# Proteome of freshly thawed primary human hepatocytes in suspension (rows 1–214 of 3009)

Cryopreserved primary human hepatocytes from a single donor were thawed and analysed directly in suspension, without any culture. They serve as the starting point for spheroid cultures formed in different media. Proteins were quantified by label-free mass spectrometry.

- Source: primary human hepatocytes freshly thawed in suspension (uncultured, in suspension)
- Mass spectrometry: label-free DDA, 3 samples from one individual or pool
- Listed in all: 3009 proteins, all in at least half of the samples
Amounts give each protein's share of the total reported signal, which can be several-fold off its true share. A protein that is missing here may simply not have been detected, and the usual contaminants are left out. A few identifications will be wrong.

- ADH1B  3.7%
- CPS1  2.2%
- ADH4  1.9%
- FABP1  1.8%
- CES1  1.7%
- EPHX1  1.6%
- GAPDH  1.3%
- ALDOB  1.2%
- ADH1C  1.1%
- ACTB  1%
- ALDH2  1%
- HMGCS2  0.98%
- DCXR  0.94%
- PEBP1  0.92%
- GSTA1  0.9%
- SOD1  0.86%
- H2BC9/H2BC15/H2BC4/…  0.74%
- PGK1  0.7%
- H2AC18/H2AC20  0.65%
- ARG1  0.64%
- IDH1  0.63%
- ACAT1  0.59%
- FBP1  0.57%
- AGXT  0.51%
- ACAA2  0.51%
- CYB5A  0.5%
- AKR1C1  0.49%
- GLUD1  0.48%
- GRHPR  0.48%
- CAT  0.48%
- ECHS1  0.48%
- ALDH1A1  0.45%
- FASN  0.43%
- ADH1A  0.43%
- CTSD  0.42%
- ABAT  0.42%
- EEF1A1/EEF1A1P5  0.41%
- GATM  0.38%
- CA2  0.38%
- ACSL1  0.37%
- LDHA  0.36%
- H4C1  0.36%
- PRDX3  0.36%
- TPI1  0.36%
- PC  0.35%
- DECR1  0.35%
- TST  0.34%
- P4HB  0.33%
- KRT18  0.32%
- PRDX1  0.32%
- IDH2  0.32%
- MGST1  0.31%
- BHMT  0.31%
- RIDA  0.31%
- HADHA  0.31%
- HSPD1  0.29%
- ADH6  0.29%
- FTCD  0.29%
- CSE1L  0.28%
- PCK2  0.28%
- ALDH1L1  0.27%
- SOD2  0.27%
- PDIA3  0.27%
- PPIA  0.26%
- MDH2  0.26%
- YWHAE  0.26%
- H2AC11/H2AC14/H2AJ/…  0.26%
- ATP5F1B  0.26%
- HSPE1  0.26%
- UGP2  0.25%
- PRDX6  0.25%
- PHB1  0.25%
- HADH  0.25%
- GOT2  0.25%
- MPST  0.25%
- ETFA  0.25%
- SLC25A5  0.24%
- SORD  0.24%
- ACAA1  0.23%
- CALR  0.23%
- PTGR1  0.23%
- KRT8  0.22%
- EHHADH  0.22%
- ALDH7A1  0.21%
- GOLGA3  0.21%
- ALDH4A1  0.21%
- ACADSB  0.21%
- ALDH8A1  0.21%
- OTC  0.21%
- ALB  0.2%
- H3-3A  0.2%
- RPLP1  0.2%
- RPS27A/UBC/UBB/…  0.2%
- ATP5F1A  0.19%
- ALDH6A1  0.19%
- SULT2A1  0.19%
- TUBB4B  0.19%
- PFN1  0.19%
- ACY1  0.19%
- HPD  0.19%
- AKR1D1  0.19%
- ASS1  0.19%
- PBLD  0.18%
- TKFC  0.18%
- AK2  0.18%
- TXN  0.18%
- FMO3  0.18%
- ALDH1B1  0.17%
- AOX1  0.17%
- TUBA1B  0.17%
- ENO1  0.17%
- DBI  0.17%
- BDH1  0.17%
- CMBL  0.17%
- SHMT1  0.17%
- SULT1A1  0.17%
- SCP2  0.17%
- HSPA5  0.16%
- ECH1  0.16%
- ECHDC3  0.16%
- HSD17B6  0.16%
- HSP90B1  0.16%
- UGT2B7  0.16%
- ACTN4  0.16%
- HINT1  0.16%
- ANXA6  0.16%
- CYP2A6  0.16%
- ACSM2B  0.16%
- SDHA  0.16%
- GOT1  0.15%
- HADHB  0.15%
- REEP6  0.15%
- TF  0.15%
- RDH16  0.15%
- UGT2B15/UGT2B17  0.15%
- PFKL  0.15%
- CYP2E1  0.15%
- FAH  0.15%
- CRYZ  0.15%
- GSTA2  0.15%
- SELENBP1  0.15%
- BLVRB  0.14%
- PGAM1  0.14%
- UGT1A1  0.14%
- CYP2C9  0.14%
- TMT1A  0.14%
- GLYAT  0.14%
- AKR1A1  0.13%
- ACADS  0.13%
- PGM1  0.13%
- ACSM2A  0.13%
- GPI  0.13%
- SUCLG1  0.13%
- PYGL  0.13%
- PGRMC1  0.13%
- HSD17B13  0.13%
- HAO1  0.13%
- SLC25A13  0.13%
- UPB1  0.13%
- FTL  0.12%
- PRDX2  0.12%
- PSME1  0.12%
- UGT1A6  0.12%
- PHGDH  0.12%
- DDT/DDTL  0.12%
- ETFB  0.12%
- AKR7A3  0.11%
- SLC25A10  0.11%
- NIPSNAP1  0.11%
- HSPB1  0.11%
- NDUFAF2  0.11%
- ENO3  0.11%
- HSPA8  0.11%
- ACO1  0.11%
- ATP5PO  0.11%
- HSD17B10  0.11%
- ACADVL  0.11%
- HSD17B4  0.11%
- CALM3/CALM2/CALM1  0.11%
- CMPK1  0.11%
- HNRNPK  0.11%
- AKR1C4  0.11%
- GDI2  0.11%
- PARK7  0.11%
- CYP1A2  0.11%
- MT-CO2  0.1%
- SLC25A3  0.1%
- EIF5A/EIF5AL1/EIF5A2  0.1%
- CES2  0.1%
- H1-2  0.1%
- HGD  0.1%
- ISOC2  0.1%
- BAAT  0.1%
- SPTAN1  0.1%
- PGM2  0.1%
- MAT1A  0.1%
- CTSB  0.1%
- MAOB  0.1%
- HSP90AB1  0.1%
- ABHD14B  0.1%
- MTHFD1  0.1%
- TPP1  0.1%
- CBR1  0.1%
- FH  0.099%
- C11orf54  0.099%
- KHK  0.098%
- DPYS  0.097%
- PRDX5  0.096%
- TGM2  0.096%
- PHB2  0.096%
- LAP3  0.095%
- ESD  0.095%
- SLC27A5  0.095%
- GANAB  0.095%

Classic hepatocyte enzymes lead the list, including alcohol dehydrogenases (ADH1B, ADH4, ADH1C), liver fatty acid-binding protein, carboxylesterase 1 and aldolase B. The urea cycle is represented by carbamoyl-phosphate synthase 1 and arginase-1.